## SAUSA300_0712 (Amino acid/peptide transporter (Peptide:H+ symporter)), Staphylococcus aureus

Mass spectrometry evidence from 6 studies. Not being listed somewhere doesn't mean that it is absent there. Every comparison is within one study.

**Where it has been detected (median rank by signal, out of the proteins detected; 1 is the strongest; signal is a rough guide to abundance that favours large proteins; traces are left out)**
* cultured cells | rank 680 of 1400 (6 studies, 450 to 890)

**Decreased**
* Staphylococcus aureus USA300 LAC wild-type cells grown in TSB | 500 µM 2,2-dipyridyl (6 h) vs untreated | 2.2x (n=3)
* cells of Staphylococcus aureus USA300 LAC grown in TSB | 16 h vs 3 h of growth | 1.8x (n=4)